Title: Vps26c – Vacuolar protein sorting-associated protein 26C in Rattus norvegicus [E9PU42]

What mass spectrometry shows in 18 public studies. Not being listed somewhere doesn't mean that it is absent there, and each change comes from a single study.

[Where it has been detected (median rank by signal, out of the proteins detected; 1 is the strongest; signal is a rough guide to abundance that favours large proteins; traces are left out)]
NR8383 cells; no. 2400 of 6000 (1 study)
kidney; no. 2600 of 7300 (3 studies, 2400 to 4500)
thymus; no. 2300 of 3800 (1 study)
neurointermediate lobe of pituitary; no. 3100 of 7000 (1 study)
cultured neuronal cells; no. 2900 of 6300 (1 study)
INS-1E cells; no. 3000 of 6300 (2 studies, 1400 to 4500)
hippocampus; no. 3300 of 6800 (2 studies, 2400 to 4200)
PC12 cells; no. 2600 of 3900 (1 study)
cerebral cortex; no. 2600 of 3900 (1 study)
heart; no. 3400 of 6700 (1 study)
submandibular gland; no. 3000 of 4700 (1 study)
kidney tubules; no. 3400 of 5900 (1 study)
lung; no. 3900 of 7600 (2 studies, 2800 to 4900)
bone marrow mesenchymal stromal cells; no. 4000 of 7300 (1 study)
testis; no. 3800 of 5600 (1 study)

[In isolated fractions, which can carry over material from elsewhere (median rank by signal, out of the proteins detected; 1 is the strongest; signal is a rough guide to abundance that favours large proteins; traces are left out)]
INS-1E cells, membranes; no. 2300 of 9300 (1 study)

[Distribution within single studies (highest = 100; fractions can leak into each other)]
fractions of INS-1E cells: membranes 100, whole 39, cytoplasm 17, nucleus 13

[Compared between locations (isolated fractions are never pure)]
cytoplasm vs total lysate [Rattus norvegicus INS-1E cells]: 3.2x lower (n=3)
membrane fraction vs total lysate [Rattus norvegicus INS-1E cells]: 2.1x higher (n=3)
nucleus vs total lysate [Rattus norvegicus INS-1E cells]: 3x lower (n=3)
leg muscle vs kidney [Rattus norvegicus]: 6.3x lower (n=4)
testis vs kidney [Rattus norvegicus]: 2.1x lower (n=4)